**Protein numb homolog (Numb), Rattus norvegicus**

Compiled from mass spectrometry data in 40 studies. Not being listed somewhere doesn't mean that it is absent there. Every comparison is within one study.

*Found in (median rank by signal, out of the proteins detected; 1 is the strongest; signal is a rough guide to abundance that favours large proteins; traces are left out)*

glomerulus [rank 880 of 6200 (1 study)]
skeletal muscle [rank 700 of 1700 (1 study)]
lung [rank 1200 of 5100 (3 studies, 870 to 1600)]
submandibular gland [rank 1200 of 4700 (1 study)]
cerebellum molecular layer [rank 1500 of 5100 (1 study)]
bone marrow mesenchymal stromal cells [rank 1800 of 7300 (1 study)]
liver [rank 1400 of 3600 (8 studies, middle half 1100 to 1700)]
kidney tubules [rank 1900 of 5900 (1 study)]
NR8383 cells [rank 1900 of 6000 (1 study)]
spleen [rank 1400 of 2600 (1 study)]
neurointermediate lobe of pituitary [rank 2500 of 7400 (2 studies, 2300 to 2700)]
R28 cells [rank 1900 of 4200 (1 study)]
cerebellar white matter [rank 2100 of 4900 (1 study)]
kidney [rank 2200 of 5100 (5 studies, 1300 to 2800)]
Sertoli cells [rank 2100 of 4400 (1 study)]
brain [rank 2400 of 5500 (2 studies, 1200 to 3700)]
cardiomyocytes [rank 2500 of 5500 (1 study)]
spinal cord [rank 2600 of 6000 (2 studies, 1500 to 3700)]
hippocampus [rank 3100 of 8500 (2 studies, 2800 to 3400)]
spermatocytes [rank 2300 of 4300 (1 study)]
lateral septum [rank 2100 of 3800 (1 study)]
heart [rank 2600 of 5500 (4 studies, 1200 to 3200)]
primitive heart tube [rank 3000 of 7100 (1 study)]
INS-1 832/13 cells [rank 2000 of 3200 (1 study)]
heart primordium [rank 3100 of 7200 (1 study)]
medial prefrontal cortex [rank 2500 of 4500 (1 study)]
frontal cortex [rank 3000 of 5800 (2 studies, 2100 to 4000)]
prostate [rank 2600 of 3900 (1 study)]
testis [rank 2700 of 4200 (2 studies, 1700 to 3700)]
nucleus accumbens [rank 3300 of 5900 (2 studies, 2800 to 3900)]
spermatids [rank 2900 of 4200 (1 study)]
atrial cardiomyocytes [rank 3000 of 4400 (1 study)]
INS-1E cells [rank 5000 of 10000 (1 study)]
left ventricle [rank 3700 of 5400 (1 study)]

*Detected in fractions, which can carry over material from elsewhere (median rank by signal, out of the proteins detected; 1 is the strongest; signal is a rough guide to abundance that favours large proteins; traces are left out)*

INS-1E cells, nucleus [rank 2700 of 9300 (1 study)]

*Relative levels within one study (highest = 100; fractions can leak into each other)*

skeletal muscle 100, lung 60, brain 48, liver 47, down to testis 16
lung 100, kidney 54, testis 28
fractions of INS-1E cells: nucleus 100, membranes 57, whole 34, cytoplasm 9

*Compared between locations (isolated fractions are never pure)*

synaptic vesicle fraction vs synaptosome fraction — Rattus norvegicus brain — 3.6× higher (n=3)
cytoplasm vs total lysate — Rattus norvegicus INS-1E cells — 5.2× lower (n=3)
nucleus vs total lysate — Rattus norvegicus INS-1E cells — 2.8× higher (n=3)
tubules vs glomeruli, after ex vivo perifusion — Rattus norvegicus — 3.7× lower (n=3)
lung vs kidney — Rattus norvegicus — 1.7× higher (n=4)
skeletal muscle vs heart — Rattus norvegicus — 4.5× higher (n=8, technical repeats)
testis vs kidney — Rattus norvegicus — 1.8× lower (n=4)